**BP1163 (Probable short-chain dehydrogenase), Bordetella pertussis**

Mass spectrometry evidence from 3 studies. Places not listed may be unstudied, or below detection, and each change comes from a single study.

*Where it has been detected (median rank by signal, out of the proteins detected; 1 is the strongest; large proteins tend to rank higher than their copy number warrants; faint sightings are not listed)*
  cultured cells | no. 760 of 1400 (3 studies, 580 to 990)

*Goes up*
  hfq deletion vs wild type, both in iron-replete medium [Bordetella pertussis Tohama I cultured in Steiner-Scholte medium]: 2.6x (n=4)
  iron-depleted vs iron-replete medium, wild type [Bordetella pertussis Tohama I cultured in Steiner-Scholte medium]: 2.8x (n=4)